Arabidopsis thaliana At1g04290 (thale cress) hypothetical protein [AT1G04290]

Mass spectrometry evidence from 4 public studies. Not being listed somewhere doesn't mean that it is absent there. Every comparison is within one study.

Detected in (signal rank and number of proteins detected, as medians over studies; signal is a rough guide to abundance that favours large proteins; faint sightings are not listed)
* seed; rank 3900 of 7800 (1 study)
* seedling; rank 3400 of 5000 (1 study)
* whole plant; rank 6200 of 10000 (1 study)

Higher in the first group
* Arabidopsis thaliana plants; nitrogen starvation vs control with nitrogen, in atg5 knockout: 2× (n=4)
* Arabidopsis thaliana plants; nitrogen starvation vs control with nitrogen, in atg7 knockout: 1.9× (n=4)
* Arabidopsis thaliana plants; nitrogen starvation vs control with nitrogen, in atg8 nine-gene mutant: 2× (n=4)

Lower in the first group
* whole seedlings of Arabidopsis thaliana Col-0 grown 3 days in the dark; 24 h white light vs 0 h (etiolated): 1.8× (n=3)
* whole seedlings of Arabidopsis thaliana Col-0 grown 3 days in the dark; 48 h white light vs 0 h (etiolated): 6.2× (n=3)
* whole seedlings of Arabidopsis thaliana Col-0 grown 3 days in the dark; 72 h white light vs 0 h (etiolated): 3× (n=3)